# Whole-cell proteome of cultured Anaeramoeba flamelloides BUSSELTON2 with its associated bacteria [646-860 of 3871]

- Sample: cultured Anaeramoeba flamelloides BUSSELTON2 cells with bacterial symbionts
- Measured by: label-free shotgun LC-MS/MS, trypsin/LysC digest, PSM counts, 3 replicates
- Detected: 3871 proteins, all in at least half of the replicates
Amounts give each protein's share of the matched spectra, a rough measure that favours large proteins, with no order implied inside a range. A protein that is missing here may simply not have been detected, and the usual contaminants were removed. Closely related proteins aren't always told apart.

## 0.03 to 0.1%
M0812_00048 (Tetratricopeptide repeat protein); M0812_00186 (Polyadenylate-binding protein); M0812_00203 (Elongation factor 1-gamma); M0812_00302 (Polyadenylate-binding protein); M0812_00395 (Uncharacterized protein); M0812_00701 (Uridine phosphorylase); M0812_00707 (Band 7 domain-containing protein); M0812_01054 (Spry domain containing socs box protein); M0812_01137 (Actin-5c-related); M0812_01333 (NADH dehydrogenase [ubiquinone] flavoprotein 1, mitochondrial); M0812_01355 (H/aca ribonucleoprotein complex subunit dkc1); M0812_01360 (Uncharacterized protein); M0812_01385 (RBR-type E3 ubiquitin transferase); M0812_01578 (Pectate lyase (Eurofung)); M0812_01688 (60S ribosomal protein L32-RELATED); M0812_01693 (Uncharacterized protein); M0812_01830 (Profilin); M0812_01859 (60S ribosomal protein L23); M0812_01928 (Ankyrin repeat-containing protein); M0812_02215 (Uncharacterized protein); M0812_02244 (26s proteasome regulatory subunit 6a); M0812_02255 (Ferredoxin-2); M0812_02431 (VWFA domain-containing protein); M0812_02856 (Proteasome subunit alpha type); M0812_02902 (3-methyl-2-oxobutanoate hydroxymethyltransferase); M0812_03059 (Adenylyl cyclase-associated protein); M0812_03108 (Proteasome subunit alpha type).
M0812_03400 (aspartyl aminopeptidase); M0812_03807 (COP9 signalosome complex subunit 6); M0812_03900 (Proliferation-associated protein 2g4); M0812_03923 (Geranylgeranyl transferase type-2 subunit beta); M0812_04051 (VWFA domain-containing protein); M0812_04207 (20 kDa chaperonin, chloroplastic); M0812_04267 (Calcium-transporting ATPase); M0812_04500 (Replication protein a 70 kDa DNA-binding subunit a); M0812_04554 (Aminohydrolase ssna-related); M0812_04617 (Dolichyl-diphosphooligosaccharide--protein glycosyltransferase 48 kDa subunit); M0812_04679 (26s proteasome regulatory subunit 6b); M0812_04719 (60S ribosomal protein L27); M0812_04731 (Cellulose synthase operon protein c); M0812_04738 (asparagine--tRNA ligase); M0812_04793 (Cellulose synthase operon protein c); M0812_04795 (methionine--tRNA ligase); M0812_05515 (40S ribosomal protein S7); M0812_05625 (Lyase beta subunit); M0812_05695 (RBR-type E3 ubiquitin transferase); M0812_05756 (Centrosomal protein); M0812_05777 (40S ribosomal protein S16); M0812_06159 (Proteasome subunit alpha type); M0812_06294 (Rad50); M0812_06439 (Ribosomal protein L21); M0812_06543 (Aminoacyl tRNA synthase complex-interacting multifunctional protein); M0812_06959 (COP9 signalosome complex subunit 3); M0812_07186 (methionine--tRNA ligase).
M0812_07190 (60S ribosomal protein L9-RELATED); M0812_07198 (COP9 signalosome complex subunit 4); M0812_07298 (Peptidase C1A papain C-terminal domain-containing protein); M0812_07570 (Nucleolar protein); M0812_07681 (Dolichyl-diphosphooligosaccharide--protein glycosyltransferase 48 kDa subunit); M0812_07692 (Phosphoribulokinase family protein-related protein); M0812_08214 (Btk-binding protein-related); M0812_08249 (Nucleolar protein); M0812_08278 (60S ribosomal protein L13A-RELATED); M0812_08361 (Histidine--tRNA ligase, cytoplasmic); M0812_08363 (Protein SEY1 homolog); M0812_08477 (Nucleic acid binding protein); M0812_08848 (Dystroglycan-related); M0812_09002 (Thioredoxin reductase); M0812_09253 (Calreticulin and calnexin); M0812_09319 (26s proteasome non-atpase regulatory subunit); M0812_10060 (RNA-binding protein); M0812_10108 (Proteasome subunit alpha type); M0812_10130 (acetyl-CoA C-acetyltransferase); M0812_10284 (ribonucleoside-triphosphate reductase (thioredoxin)); M0812_10560 (26s proteasome non-atpase regulatory subunit); M0812_10602 (ribonucleoside-triphosphate reductase (thioredoxin)); M0812_10728 (acetyl-CoA C-acetyltransferase); M0812_10809 (RNA-binding protein); M0812_10880 (Centrosomal protein of 76 kDa); M0812_10917 (Proteasome subunit beta); M0812_10918 (Translationally controlled tumor protein-related).
M0812_11145 (Homoaconitase -related); M0812_11737 (von willebrand factor a domain-containing protein 5a); M0812_11742 (Aminotransferase); M0812_11959 (Ciliary rootlet coiled-coil rootletin family member 2-related); M0812_12122 (Serine/threonine-protein phosphatase); M0812_12161 (Proteasome subunit beta); M0812_12174 (DNAj-like-2); M0812_12248 (Armadillo repeat-containing protein 4 armc4); M0812_12255 (DNAj-like-2 isoform a-related); M0812_12388 (Arp2/3 complex 41 kDa subunit); M0812_12923 (Serine/threonine-protein phosphatase); M0812_13347 (Structural maintenance of chromosomes protein); M0812_13479 (Ribosomal protein L19); M0812_14113 (60S ribosomal protein L18a); M0812_14269 (Uridine phosphorylase); M0812_14333 (Alanine--tRNA ligase); M0812_14483 (Phosphomannomutase 45a); M0812_14890 (Proliferation-associated protein 2g4); M0812_14930 (Alcohol dehydrogenase yqhd); M0812_15106 (E2 ubiquitin-conjugating enzyme); M0812_15652 (Phospholipase B-like); M0812_15659 (S-adenosylmethionine synthase); M0812_15792 (Calreticulin and calnexin); M0812_15853 (Nodal modulator 1-related); M0812_15875 (RNA helicase); M0812_15972 (C2 domain-containing protein); M0812_15996 (Ribophorin II).
M0812_16020 (26s proteasome regulatory subunit 6b); M0812_16505 (Bleomycin hydrolase); M0812_16584 (Homoaconitase -related); M0812_16612 (F-actin-capping protein subunit beta); M0812_16626 (Regulator of chromosome condensation); M0812_16911 (Importin subunit beta-1); M0812_17208 (40S ribosomal protein S17); M0812_17419 (Ankyrin repeat-containing protein); M0812_17708 (Glucosamine-6-phosphate deaminase-like protein); M0812_17914 (26s proteasome non-atpase regulatory subunit); M0812_18200 (C2 domain-containing protein); M0812_18251 (Uncharacterized protein); M0812_18519 (60S ribosomal protein L8); M0812_19073 (Aminotransferase); M0812_19074 (Ras-like protein rasd); M0812_19387 (Tubulin beta chain); M0812_19426 (Phospholipase B-like); M0812_19552 (protein disulfide-isomerase); M0812_19904 (26s proteasome non-atpase regulatory subunit); M0812_19976 (Tetratricopeptide repeat protein); M0812_20067 (tryptophan--tRNA ligase); M0812_20286 (Calreticulin and calnexin); M0812_20600 (arginine--tRNA ligase); M0812_20759 (Staphylococcal nuclease domain-containing protein); M0812_20930 (Ras-like protein rasd); M0812_21024 (COP9 signalosome complex subunit 6); M0812_21249 (Macroglobulin / complement).
M0812_21627 (Nucleic acid binding protein); M0812_21984 (dihydropyrimidine dehydrogenase (NADP(+))); M0812_22012 (Ras-like protein rasd); M0812_22191 (Nodal modulator 1-related); M0812_22213 (RNA helicase); M0812_22870 (D-3-phosphoglycerate dehydrogenase); M0812_22880 (S-adenosylmethionine synthase); M0812_22890 (Solute carrier family); M0812_22920 (Replication protein A subunit); M0812_23003 (60S ribosomal protein L32-RELATED); M0812_23038 (Peptidyl-prolyl cis-trans isomerase); M0812_23057 (glutamate--tRNA ligase); M0812_23376 (aspartyl aminopeptidase); M0812_23412 (Translationally controlled tumor protein-related); M0812_23658 (Stress-induced-phosphoprotein); M0812_23686 (Uncharacterized protein); M0812_23801 (26s proteasome non-atpase regulatory subunit); M0812_23913 (Saposin B-type domain-containing protein); M0812_23965 (Ankyrin repeat-containing protein); M0812_24074 (Endonuclease related); M0812_24243 (glutamine--tRNA ligase); M0812_24257 (Aspartate aminotransferase); M0812_24569 (arginine--tRNA ligase); M0812_25113 (AP-3 complex subunit beta); M0812_25232 (14-3-3 family protein); M0812_25544 (D-3-phosphoglycerate dehydrogenase); M0812_25558 (Adenylate kinase).
M0812_25966 (Nucleolar protein 56); M0812_26014 (Vacuolar protein sorting-associated protein 35); M0812_26040 (Translational activator gcn1-related); M0812_26103 (C2 calcium-dependent membrane targeting); M0812_26390 (Cop9 signalosome complex subunit); M0812_26938 (Uncharacterized protein); M0812_27002 (T-complex protein 1 subunit epsilon); M0812_27253 (protein-synthesizing GTPase); M0812_27258 (methionine--tRNA ligase); M0812_27823 (Mitochondrial carrier protein); M0812_27987 (Proteasome subunit alpha type); M0812_28047 (Finger protein); M0812_28253 (Polyadenylate-binding protein); M0812_28368 (Tetratricopeptide repeat protein); M0812_28413 (AP-3 complex subunit beta); M0812_28474 (serine--tRNA ligase); M0812_28601 (Protein SEY1 homolog); M0812_28713 (Nucleolar protein); M0812_29060 (Superoxide dismutase); M0812_29281 (Protein arginine N-methyltransferase); M0812_29967 (Cop9 signalosome complex subunit); M0812_30065 (Chain dehydrogenase/reductase); M0812_30076 (aldehyde dehydrogenase (NAD(+))); M0812_30147 (Methionine synthase); M0812_30216 (Vacuolar protein sorting-associated protein 41); M0812_30230 (Nucleolar protein 56); WDP83844.1 (MAG: ADP-forming succinate--CoA ligase subunit beta) from Desulfobacter sp..
WDP83919.1 (MAG: thiolase family protein) from Desulfobacter sp.; WDP83972.1 (MAG: AMP-binding protein) from Desulfobacter sp.; WDP84067.1 (MAG: transketolase) from Desulfobacter sp.; WDP84136.1 (MAG: rubrerythrin family protein) from Desulfobacter sp.; WDP84300.1 (MAG: transporter substrate-binding domain-containing protein) from Desulfobacter sp.; WDP84584.1 (MAG: adenylyl-sulfate reductase subunit beta) from Desulfobacter sp.; WDP85223.1 (MAG: glycine--tRNA ligase) from Desulfobacter sp.; WDP85717.1 (MAG: bifunctional 3,4-dihydroxy-2-butanone-4-phosphate synthase/GTP cyclohydrolase II) from Desulfobacter sp.; WDP86142.1 (MAG: acyl-CoA dehydrogenase) from Desulfobacter sp.; WDP86228.1 (MAG: ABC transporter substrate-binding protein) from Desulfobacter sp.; WDP86456.1 (MAG: elongation factor G) from Desulfobacter sp.; WDP86707.1 (MAG: 50S ribosomal protein L9) from Desulfobacter sp.; WDP86731.1 (MAG: ATP synthase F1 subunit gamma) from Desulfobacter sp.; WDP86866.1 (MAG: translation elongation factor Ts) from Desulfobacter sp.; WDP86867.1 (MAG: 30S ribosomal protein S2) from Desulfobacter sp.; WDP86988.1 (MAG: methylmalonyl-CoA carboxyltransferase) from Desulfobacter sp.; WDP87100.1 (MAG: electron transfer flavoprotein subunit alpha/FixB family protein) from Desulfobacter sp.; WDP87101.1 (MAG: (Fe-S)-binding protein) from Desulfobacter sp.; WDP87166.1 (MAG: DNA-directed RNA polymerase subunit alpha) from Desulfobacter sp.; WDP87176.1 (MAG: 50S ribosomal protein L6) from Desulfobacter sp.; WDP87183.1 (MAG: 30S ribosomal protein S3) from Desulfobacter sp.; WDP87190.1 (MAG: 30S ribosomal protein S7) from Desulfobacter sp.; WDP87195.1 (MAG: 50S ribosomal protein L1) from Desulfobacter sp.; WDP87498.1 (MAG: acyl-CoA dehydrogenase) from Desulfobacter sp.; WDP88009.1 (MAG: BMP family ABC transporter substrate-binding protein) from Desulfobacter sp.; WDP88085.1 (MAG: protein translocase subunit SecD) from Desulfobacter sp..